## Dmel\CG10581, IP06402p in Drosophila melanogaster [Q9VP84]

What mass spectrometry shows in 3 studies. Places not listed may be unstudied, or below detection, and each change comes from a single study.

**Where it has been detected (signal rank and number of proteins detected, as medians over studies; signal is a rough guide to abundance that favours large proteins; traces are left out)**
  S2R+ cells; rank 2300 of 4200 (1 study)

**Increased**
  RpS3 heterozygous mutant vs wild type — wing imaginal discs of third-instar larvae of Drosophila melanogaster — 3.3x (n=3)

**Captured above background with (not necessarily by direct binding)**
  formaldehyde crosslinked vs non-crosslinked — oligo-dT polyA+ RNA pull-downs from Drosophila S2 cells — 4.8x (n=3)